## Escherichia coli nuoA (NADH-quinone oxidoreductase subunit A)

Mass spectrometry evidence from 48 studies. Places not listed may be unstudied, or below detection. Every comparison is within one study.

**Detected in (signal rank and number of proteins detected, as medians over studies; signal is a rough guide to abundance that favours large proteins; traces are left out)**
cultured cells — rank 620 of 1800 (39 studies, middle half 470 to 850)
cultured cells (Escherichia coli with Piromyces finnis) — rank 700 of 1600 (1 study)
biofilm — rank 830 of 2100 (2 studies, 830 to 840)
cultured cells (Escherichia coli with Escherichia phage hildybeyeler) — rank 920 of 2400 (1 study)

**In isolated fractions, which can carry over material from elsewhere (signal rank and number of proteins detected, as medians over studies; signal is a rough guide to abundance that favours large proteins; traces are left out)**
cultured cells, outer membrane — rank 49 of 400 (1 study)
cultured cells, insoluble fraction — rank 130 of 1900 (1 study)
cultured cells, inclusion bodies — rank 180 of 1100 (1 study)
cultured cells, Tris/SDS-soluble fraction — rank 180 of 650 (1 study)
cultured cells, Tris/Triton X-100-soluble fraction — rank 240 of 820 (1 study)
cultured cells, membranes — rank 350 of 1300 (1 study)

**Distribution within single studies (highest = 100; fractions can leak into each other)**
fractions of cultured cells: Tris/SDS-soluble fraction 100, Tris/Triton X-100-soluble fraction 73

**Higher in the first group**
Escherichia coli W3110 Δrha cells carrying a rhamnose-inducible expression vector, grown in LB | periplasmic hGH production (OmpA signal peptide) vs empty vector | 1.7× (n=3)
uropathogenic Escherichia coli CFT073 cells grown in MOPS glucose minimal medium | aerobic vs anaerobic growth, wild type | 1.9× (n=3)
Escherichia coli K-12 cells growing in LB | 90 min outgrowth vs stationary phase (0 min) | 1.8× (n=2)
Escherichia coli K-12 DH5α cells grown in M9LB medium | exponential phase vs lag phase | 1.6× (n=3)
Escherichia coli ATCC 25922 grown to early stationary phase in Mueller-Hinton broth | nitroxoline-resistant mutant M10 vs wild type | 1.7× (n=4)
Escherichia coli BW25113 cells grown anaerobically in LB with nitrate | tusA deletion vs wild type | 1.8× (n=3)
Escherichia coli BW25113 cells grown anaerobically in LB with nitrate | mnmA deletion vs wild type | 1.5× (n=3)
engineered formatotrophic Escherichia coli K4 strains carrying the mevalonate pathway plasmid | evolved K4Me1 vs K4e parental strain, during mevalonate production | 1.7× (n=4)

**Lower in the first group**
uropathogenic Escherichia coli CFT073 cells grown in MOPS glucose minimal medium | fur deletion vs wild type, anaerobic growth | 2.3× (n=3)
Escherichia coli K-12 MG1655 cells grown in MOPS glucose minimal medium | fur deletion vs wild type, anaerobic growth | 3.4× (n=3)
Escherichia coli K-12 MG1655 cells grown in MOPS glucose minimal medium | fur deletion vs wild type, aerobic growth | 4.5× (n=3)
Escherichia coli K-12 DH5α cells grown in M9LB medium | early stationary phase vs exponential phase | 1.7× (n=3)
Escherichia coli BW25113 cells grown anaerobically in LB with nitrate | 2,2'-dipyridyl (iron chelation) vs no chelator, in tusA deletion | 1.7× (n=3)

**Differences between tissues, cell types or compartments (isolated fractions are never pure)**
Escherichia coli K-12 MG1655 cells grown in LB to early stationary phase | Tris/Triton X-100-soluble fraction vs Tris-soluble fraction | quantified only in Triton-soluble (n=3)
Escherichia coli K-12 MG1655 cells grown in LB to early stationary phase | Tris/SDS-soluble fraction vs Tris-soluble fraction | quantified only in SDS-soluble (n=3)